Title: TG 62:10

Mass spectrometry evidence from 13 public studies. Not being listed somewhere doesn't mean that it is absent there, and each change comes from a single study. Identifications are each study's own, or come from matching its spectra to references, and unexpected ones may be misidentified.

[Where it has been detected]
  liver (Mus musculus)	3 studies
  blood plasma (Homo sapiens)	2 studies
  Huh-7 Lok cells (Homo sapiens)	1 study
  BT-549 cells (Homo sapiens)	1 study
  hepatocytes (Homo sapiens)	1 study
  Hep3B cells (Homo sapiens)	1 study
  cerebral cortex (Mus musculus)	1 study
  kidney (Mus musculus)	1 study
  heart (Mus musculus)	1 study
  blood serum (Mus musculus)	1 study
  blood plasma (Rattus norvegicus)	1 study
  supraspinatus muscle (Rattus norvegicus)	1 study

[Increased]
  oleic acid (24 h) vs basal medium, in wild-type PNPLA3 cells [human Hep3B cells expressing wild-type PNPLA3]: 3.2× (n=12)
  TgLC (tamoxifen-induced LIF) vs TgL control, both fasted [liver of TgL and TgLC transgenic mice injected with tamoxifen]: 2.3× (n=8)
  TgLC (tamoxifen-induced LIF) vs TgL control, both fed [liver of TgL and TgLC transgenic mice injected with tamoxifen]: 3.1× (n=8)
  60 days after rotator cuff tear vs before tear [left supraspinatus muscle of rats]: 3.2× (n=5)

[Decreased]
  lauric acid-rich diet vs normal chow, both with vehicle [plasma of female mice with experimental autoimmune encephalomyelitis]: 5.6× (n=9)
  fatty acid-enriched medium vs untreated [cultured primary human hepatocytes]: 5× (n=4)